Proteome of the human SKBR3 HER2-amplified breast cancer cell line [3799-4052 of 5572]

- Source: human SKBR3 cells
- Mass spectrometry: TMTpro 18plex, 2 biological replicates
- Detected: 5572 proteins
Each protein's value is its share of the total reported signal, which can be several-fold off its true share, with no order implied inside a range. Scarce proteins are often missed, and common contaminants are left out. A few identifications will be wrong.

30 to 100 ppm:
- AAGAB [Q6PD74]
- ABI1 [Q8IZP0]
- ABRAXAS2 [Q15018]
- AHDC1 [Q5TGY3]
- AHR [P35869]
- ALG3 [Q92685]
- ALG6 [Q9Y672]
- ALG9 [Q9H6U8]
- ANKS1A [Q92625]
- APIP [Q96GX9]
- ARMC8 [Q8IUR7]
- ASAP3 [Q8TDY4]
- ATG12 [O94817]
- ATG2A [Q2TAZ0]
- ATG4B [Q9Y4P1]
- ATP5F1D [P30049]
- BAG4 [O95429]
- BCL2L1 [Q07817]
- BEND3 [Q5T5X7]
- BICD2 [Q8TD16]
- BOLA1 [Q9Y3E2]
- BUB1B [O60566]
- C11orf54 [Q9H0W9]
- C1GALT1 [Q9NS00]
- CACTIN [Q8WUQ7]
- CCDC50 [Q8IVM0]
- CCDC51 [Q96ER9]
- CCDC88C [Q9P219]
- CD109 [Q6YHK3]
- CDAN1 [Q8IWY9]
- CDC34 [P49427]
- CDK5RAP1 [Q96SZ6]
- CDR2L [Q86X02]
- CENPQ [Q7L2Z9]
- CEP97 [Q8IW35]
- CHEK2 [O96017]
- CHMP1B [Q7LBR1]
- CHMP7 [Q8WUX9]
- CIAO3 [Q9H6Q4]
- CLNS1A [P54105]
- COMMD4 [Q9H0A8]
- COMMD9 [Q9P000]
- COX7A2 [P14406]
- CPNE8 [Q86YQ8]
- CREBBP [Q92793]
- CTH [P32929]
- DAAM1 [Q9Y4D1]
- DIP2C [Q9Y2E4]
- DNAJC17 [Q9NVM6]
- DNAJC21 [Q5F1R6]
- DPF2 [Q92785]
- DPH2 [Q9BQC3]
- ECHDC1 [Q9NTX5]
- EFR3A [Q14156]
- ELMO2 [Q96JJ3]
- ENDOD1 [O94919]
- EPHA2 [P29317]
- EPHB2 [P29323]
- EPHX2 [P34913]
- FADD [Q13158]
- FAM111A [Q96PZ2]
- FAM241A [Q8N8J7]
- FHL2 [Q14192]
- FN3KRP [Q9HA64]
- FNBP1 [Q96RU3]
- FNTA [P49354]
- FTSJ1 [Q9UET6]
- GCLM [P48507]
- GGA1 [Q9UJY5]
- GMEB1 [Q9Y692]
- GOLIM4 [O00461]
- GOLM2 [Q6P4E1]
- GPR108 [Q9NPR9]
- GRHL1 [Q9NZI5]
- GRPEL2 [Q8TAA5]
- GTF2B [Q00403]
- GTPBP2 [Q9BX10]
- GTSE1 [Q9NYZ3]
- H2AC25 [Q7L7L0]
- H3C15 [Q71DI3]
- HAUS4 [Q9H6D7]
- HDHD2 [Q9H0R4]
- HEXIM1 [O94992]
- HGS [O14964]
- HLCS [P50747]
- HPF1 [Q9NWY4]
- HS1BP3 [Q53T59]
- INPP5K [Q9BT40]
- ISG15 [P05161]
- ISOC2 [Q96AB3]
- ITPR2 [Q14571]
- KCNN4 [O15554]
- KCTD10 [Q9H3F6]
- KNL1 [Q8NG31]
- LATS1 [O95835]
- LDLR [P01130]
- LDLRAP1 [Q5SW96]
- LEMD2 [Q8NC56]
- LMCD1 [Q9NZU5]
- LMO7 [Q8WWI1]
- LPGAT1 [Q92604]
- LPIN1 [Q14693]
- LRRC8A [Q8IWT6]
- LRRFIP2 [Q9Y608]
- LSM12 [Q3MHD2]
- LSM14B [Q9BX40]
- MAD1L1 [Q9Y6D9]
- MAP3K20 [Q9NYL2]
- MAPK13 [O15264]
- MARCKS [P29966]
- MBNL1 [Q9NR56]
- MCAM [P43121]
- MEAK7 [Q6P9B6]
- MECP2 [P51608]
- MED12 [Q93074]
- MED27 [Q6P2C8]
- METTL15 [A6NJ78]
- MID1IP1 [Q9NPA3]
- MIGA1 [Q8NAN2]
- MMS22L [Q6ZRQ5]
- MRPL27 [Q9P0M9]
- MRPL40 [Q9NQ50]
- MYADM [Q96S97]
- NANP [Q8TBE9]
- NCOA3 [Q9Y6Q9]
- NDUFB6 [O95139]
- NECAP2 [Q9NVZ3]
- NEDD4L [Q96PU5]
- NELFA [Q9H3P2]
- NEU1 [Q99519]
- NHSL1 [Q5SYE7]
- NR2F6 [P10588]
- NR3C1 [P04150]
- NUBPL [Q8TB37]
- NUDT4 [Q9NZJ9]
- OCIAD1 [Q9NX40]
- ORC2 [Q13416]
- PAN2 [Q504Q3]
- PAPSS1 [O43252]
- PHF10 [Q8WUB8]
- PHF2 [O75151]
- PHLDA2 [Q53GA4]
- PI4K2B [Q8TCG2]
- PIEZO1 [Q92508]
- PIGO [Q8TEQ8]
- PIK3CA [P42336]
- PISD [Q9UG56]
- PLCG1 [P19174]
- PLD3 [Q8IV08]
- PMM1 [Q92871]
- POLD4 [Q9HCU8]
- POLR3C [Q9BUI4]
- PPIE [Q9UNP9]
- PRAF2 [O60831]
- PRXL2B [Q8TBF2]
- PSME3IP1 [Q9GZU8]
- PSMG3 [Q9BT73]
- PSPH [P78330]
- PTPRE [P23469]
- PTPRU [Q92729]
- PXMP2 [Q9NR77]
- PYCR3 [Q53H96]
- RAB1B [Q9H0U4]
- RAB32 [Q13637]
- RAB38 [P57729]
- RABEP1 [Q15276]
- RABL3 [Q5HYI8]
- RAD18 [Q9NS91]
- RALGPS2 [Q86X27]
- RAP1GAP [P47736]
- RASAL2 [Q9UJF2]
- RBBP9 [O75884]
- RFX1 [P22670]
- RIOK1 [Q9BRS2]
- RNF113A [O15541]
- RNF121 [Q9H920]
- RNF169 [Q8NCN4]
- RPA2 [P15927]
- RPA3 [P35244]
- RPE [Q96AT9]
- RRM2B [Q7LG56]
- RRP36 [Q96EU6]
- RSL24D1 [Q9UHA3]
- RTN4IP1 [Q8WWV3]
- SAFB2 [Q14151]
- SEC11A [P67812]
- SEMA7A [O75326]
- SENP7 [Q9BQF6]
- SERPINB8 [P50452]
- SETD2 [Q9BYW2]
- SETD3 [Q86TU7]
- SIN3B [O75182]
- SLC12A2 [P55011]
- SLC1A4 [P43007]
- SLC25A20 [O43772]
- SLC27A6 [Q9Y2P4]
- SLC35A3 [Q9Y2D2]
- SLC36A1 [Q7Z2H8]
- SLC39A1 [Q9NY26]
- SMARCB1 [Q12824]
- SMG8 [Q8ND04]
- SMG9 [Q9H0W8]
- SPG11 [Q96JI7]
- SRPK2 [P78362]
- SRSF2 [Q01130]
- SSR4 [P51571]
- STARD13 [Q9Y3M8]
- STRN3 [Q13033]
- SUZ12 [Q15022]
- TAF5 [Q15542]
- TAP2 [Q03519]
- TARBP2 [Q15633]
- TBC1D17 [Q9HA65]
- TCIRG1 [Q13488]
- TDRD7 [Q8NHU6]
- TFCP2 [Q12800]
- TIMM23 [O14925]
- TIMM8A [O60220]
- TMED5 [Q9Y3A6]
- TMT1A [Q9H8H3]
- TNK1 [Q13470]
- TNRC6B [Q9UPQ9]
- TOM1 [O60784]
- TRA2A [Q13595]
- TRADD [Q15628]
- TRAF6 [Q9Y4K3]
- TRMT10A [Q8TBZ6]
- TRMT11 [Q7Z4G4]
- TRMT13 [Q9NUP7]
- TSC22D4 [Q9Y3Q8]
- TTC19 [Q6DKK2]
- TTC39B [Q5VTQ0]
- TTC4 [O95801]
- TUT1 [Q9H6E5]
- TUT4 [Q5TAX3]
- TYMS [P04818]
- UBAP2 [Q5T6F2]
- UBE2J1 [Q9Y385]
- UBE2Q1 [Q7Z7E8]
- UBXN4 [Q92575]
- UHRF2 [Q96PU4]
- VPS28 [Q9UK41]
- WDR77 [Q9BQA1]
- WDR91 [A4D1P6]
- YBX1 [P67809]
- YTHDF3 [Q7Z739]
- ZBTB33 [Q86T24]
- ZC3H18 [Q86VM9]
- ZC3H4 [Q9UPT8]
- ZC3H7B [Q9UGR2]
- ZFPL1 [O95159]
- ZMYND11 [Q15326]
- ZNF280C [Q8ND82]
- ZWINT [O95229]